**Mgst3 – Microsomal glutathione S-transferase 3, Rattus norvegicus**

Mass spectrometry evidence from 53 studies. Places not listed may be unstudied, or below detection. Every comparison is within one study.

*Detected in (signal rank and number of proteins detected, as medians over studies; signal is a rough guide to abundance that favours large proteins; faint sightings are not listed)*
cerebral cortex [#140 of 3900 (1 study)]
medial amygdala [#370 of 4500 (1 study)]
cultured neuronal cells [#510 of 6300 (1 study)]
primary hepatocytes [#400 of 2200 (1 study)]
neocortex [#500 of 3300 (1 study)]
submandibular gland [#640 of 4700 (1 study)]
atrial cardiomyocytes [#670 of 4400 (1 study)]
kidney tubules [#840 of 5900 (1 study)]
heart [#720 of 4200 (7 studies, 410 to 2600)]
brain [#740 of 3000 (4 studies, 580 to 1800)]
blood [#500 of 1400 (1 study)]
hippocampus [#940 of 4400 (9 studies, middle half 560 to 2000)]
cortical neurons [#970 of 4700 (1 study)]
glomerulus [#1100 of 6200 (1 study)]
left ventricle [#1000 of 5400 (1 study)]
heart left ventricle [#1000 of 3400 (3 studies, 200 to 1100)]
cochlea [#820 of 2000 (1 study)]
colon [#840 of 1800 (1 study)]
spinal cord [#1700 of 6700 (2 studies, 900 to 2600)]
frontal cortex [#1600 of 5800 (2 studies, 610 to 2600)]
kidney [#1800 of 6200 (4 studies, 440 to 4100)]
liver [#1500 of 3900 (4 studies, 640 to 2100)]
right ventricle [#1900 of 5300 (1 study)]
spinal dorsal horn [#1100 of 1700 (1 study)]
INS-1E cells [#2800 of 10000 (1 study)]
Sertoli cells [#1900 of 4400 (1 study)]
ovary [#1500 of 2400 (1 study)]
right atrium [#2400 of 5700 (1 study)]
left atrium [#2500 of 5600 (1 study)]
neurointermediate lobe of pituitary [#4500 of 7000 (1 study)]

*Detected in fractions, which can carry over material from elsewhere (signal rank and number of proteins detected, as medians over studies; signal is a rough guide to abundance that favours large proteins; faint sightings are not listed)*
frontal cortex, synaptosomes [#410 of 6700 (1 study)]
INS-1E cells, nucleus [#550 of 9300 (1 study)]
liver, microsomes [#570 of 5400 (1 study)]
hippocampus, synaptosomes [#500 of 2100 (1 study)]
L6 myoblasts, membranes [#1500 of 6200 (1 study)]

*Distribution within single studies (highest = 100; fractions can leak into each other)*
fractions of INS-1E cells: nucleus 100, whole 9, membranes 5

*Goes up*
cryoapplication spinal cord injury site vs intact (15 h), in spinal cord of adult Sprague-Dawley rats: 2.7× (n=2)

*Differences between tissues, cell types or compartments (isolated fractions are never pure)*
membrane fraction vs total lysate, in Rattus norvegicus INS-1E cells: 2.1× lower (n=3)
nucleus vs total lysate, in Rattus norvegicus INS-1E cells: 11× higher (n=3)
left atrium vs left ventricle, in heart tissue of rats: 5.5× lower (n=3)
lung vs kidney, in Rattus norvegicus: quantified only in kidney (n=4)